Type 2 lactosamine alpha-2,3-sialyltransferase (St3gal6) in Rattus norvegicus [P61943]

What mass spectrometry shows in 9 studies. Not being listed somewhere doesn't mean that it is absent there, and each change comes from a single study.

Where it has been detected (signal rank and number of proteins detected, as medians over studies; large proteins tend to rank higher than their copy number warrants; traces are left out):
kidney tubules  no. 2500 of 5900 (1 study)
glomerulus  no. 2800 of 6200 (1 study)
liver  no. 3000 of 5900 (2 studies, 2700 to 3200)
kidney  no. 3900 of 7600 (2 studies, 3300 to 4500)
INS-1 cells  no. 3400 of 5000 (1 study)
spinal cord  no. 4800 of 7100 (1 study)
bone marrow mesenchymal stromal cells  no. 4900 of 7300 (1 study)
INS-1E cells  no. 6400 of 10000 (1 study)

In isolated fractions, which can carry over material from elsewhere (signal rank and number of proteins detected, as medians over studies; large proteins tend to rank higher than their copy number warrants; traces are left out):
liver, microsomes  no. 1300 of 5400 (1 study)

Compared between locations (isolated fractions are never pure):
Rattus norvegicus INS-1E cells | membrane fraction vs total lysate | 1.7x higher (n=3)